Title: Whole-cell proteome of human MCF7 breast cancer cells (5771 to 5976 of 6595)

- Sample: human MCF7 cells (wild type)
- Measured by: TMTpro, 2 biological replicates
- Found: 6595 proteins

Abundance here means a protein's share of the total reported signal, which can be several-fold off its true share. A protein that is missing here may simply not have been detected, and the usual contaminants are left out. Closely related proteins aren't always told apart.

DXO: 11 ppm; C8orf33: 11 ppm; WDR13: 11 ppm; AMACR: 11 ppm; ZNF830: 11 ppm; VTI1A: 11 ppm; CENPK: 11 ppm; MUC1: 11 ppm; BLTP1: 11 ppm; RGL2: 11 ppm; RFX7: 11 ppm; DOLK: 11 ppm; SFXN4: 11 ppm; INPP5B: 11 ppm; FPGS: 11 ppm; USP42: 11 ppm; NR2F2: 11 ppm; KCTD9: 11 ppm; FMNL2: 11 ppm; TSC2: 11 ppm; EEF1AKMT2: 10 ppm; ABCB8: 10 ppm; AGAP1: 10 ppm; KANSL3: 10 ppm; NKIRAS2: 10 ppm; H3-7: 10 ppm.
KBTBD2: 10 ppm; DTWD2: 10 ppm; RECQL5: 10 ppm; TATDN2: 10 ppm; DVL2: 10 ppm; R3HDM2: 10 ppm; TCHP: 10 ppm; TRAPPC10: 10 ppm; KCTD5: 10 ppm; WWC1: 10 ppm; NUDT15: 10 ppm; SLC7A1: 10 ppm; SLC39A7: 10 ppm; PLEKHA1: 10 ppm; SIRT6: 10 ppm; CGAS: 10 ppm; SNX18: 10 ppm; FHIP2B: 10 ppm; NOTCH3: 10 ppm; NFIA: 10 ppm; GALNT10: 10 ppm; SNX24: 10 ppm; KLC4: 10 ppm; EFCAB7: 10 ppm; AMFR: 10 ppm; ZFAND3: 10 ppm.
TDRD3: 10 ppm; KITLG: 10 ppm; FRMD8: 10 ppm; AP4B1: 10 ppm; GPRC5A: 10 ppm; CTC1: 10 ppm; MTFR1: 10 ppm; ALG3: 10 ppm; BLOC1S3: 10 ppm; RAB3IL1: 10 ppm; MGRN1: 10 ppm; MCM8: 10 ppm; CYBC1: 9.9 ppm; ZHX3: 9.9 ppm; SH3RF1: 9.9 ppm; YY1AP1: 9.9 ppm; RBP7: 9.9 ppm; UBE2R2: 9.8 ppm; MTG2: 9.8 ppm; UBXN2A: 9.8 ppm; ALKBH1: 9.8 ppm; CHM: 9.8 ppm; KATNAL1: 9.8 ppm; PSMC3IP: 9.8 ppm; CLSPN: 9.8 ppm; TPM2: 9.7 ppm.
RAI1: 9.7 ppm; CCNDBP1: 9.7 ppm; MLPH: 9.7 ppm; ANTKMT: 9.7 ppm; TTC39C: 9.7 ppm; EPHA4: 9.7 ppm; MRPL18: 9.7 ppm; WWP1: 9.7 ppm; STARD3: 9.7 ppm; SDE2: 9.7 ppm; KRIT1: 9.6 ppm; PRDM10: 9.6 ppm; TSTD1: 9.6 ppm; KANSL1: 9.6 ppm; USP33: 9.6 ppm; PFKFB4: 9.6 ppm; KAT6B: 9.6 ppm; CLCN7: 9.6 ppm; MAN1A1: 9.5 ppm; SCAMP2: 9.5 ppm; DNAH17: 9.5 ppm; FAIM: 9.5 ppm; RBCK1: 9.5 ppm; ELP5: 9.5 ppm; PHC3: 9.4 ppm; ICAM1: 9.4 ppm.
GRPEL2: 9.4 ppm; TOMM20: 9.4 ppm; YIF1B: 9.4 ppm; DNLZ: 9.4 ppm; KIAA1191: 9.4 ppm; RAD51AP1: 9.4 ppm; E4F1: 9.4 ppm; AHR: 9.4 ppm; SELENOO: 9.4 ppm; NDEL1: 9.4 ppm; SLC22A5: 9.4 ppm; HDAC3: 9.3 ppm; STK32C: 9.3 ppm; SDHAF2: 9.3 ppm; PTGR3: 9.3 ppm; PHF21A: 9.3 ppm; SLC1A1: 9.3 ppm; WWTR1: 9.3 ppm; AURKB: 9.3 ppm; SENP6: 9.3 ppm; ABTB2: 9.3 ppm; DDA1: 9.2 ppm; ZNF14: 9.2 ppm; STYX: 9.2 ppm; RAB4A: 9.2 ppm; GLB1L2: 9.2 ppm.
FOXM1: 9.2 ppm; PIAS1: 9.2 ppm; MIGA2: 9.1 ppm; NOVA2: 9.1 ppm; SUOX: 9.1 ppm; RFXANK: 9.1 ppm; SMG9: 9.1 ppm; MCFD2: 9.1 ppm; RAB11A: 9.1 ppm; EEF1AKMT4: 9 ppm; TFAP2A: 9 ppm; GRB14: 9 ppm; USP25: 9 ppm; WDR83: 9 ppm; NSUN6: 9 ppm; HAX1: 9 ppm; USP37: 9 ppm; TMEM94: 8.9 ppm; PDCD7: 8.9 ppm; KIF13A: 8.9 ppm; GPSM1: 8.9 ppm; FBXL3: 8.9 ppm; MSMO1: 8.9 ppm; TTC17: 8.8 ppm; DGKE: 8.8 ppm; NFRKB: 8.8 ppm.
MIS18BP1: 8.8 ppm; JMJD7: 8.8 ppm; GCHFR: 8.8 ppm; P3H4: 8.8 ppm; NT5C3B: 8.8 ppm; SLC39A11: 8.7 ppm; DROSHA: 8.7 ppm; WHR1: 8.7 ppm; ACTN2: 8.7 ppm; HIRA: 8.7 ppm; B3GALT6: 8.6 ppm; PPP2R3A: 8.6 ppm; FGF1: 8.6 ppm; SPIN4: 8.6 ppm; MPZL1: 8.6 ppm; MCUR1: 8.6 ppm; EEF1AKMT1: 8.6 ppm; RHOBTB3: 8.6 ppm; PCTP: 8.6 ppm; RBL2: 8.6 ppm; DPM3: 8.5 ppm; SLC25A16: 8.5 ppm; AP5B1: 8.5 ppm; IFRD1: 8.5 ppm; FOXO3: 8.5 ppm; TECPR2: 8.5 ppm.
POLR3F: 8.5 ppm; TMEM126B: 8.5 ppm; UVRAG: 8.5 ppm; ALKBH4: 8.5 ppm; RERG: 8.5 ppm; CORO2A: 8.5 ppm; WDR81: 8.5 ppm; CAMK1D: 8.4 ppm; TSEN15: 8.4 ppm; CXADR: 8.4 ppm; NAB1: 8.4 ppm; RCOR2: 8.4 ppm; GRK3: 8.4 ppm; HMGN5: 8.4 ppm; B4GALNT1: 8.4 ppm; SIRT3: 8.4 ppm; ALG13: 8.4 ppm; AP3M2: 8.4 ppm; PALM: 8.4 ppm; JADE3: 8.4 ppm; NUDT8: 8.4 ppm; POLR3GL: 8.3 ppm; MTFMT: 8.3 ppm; IFT46: 8.3 ppm.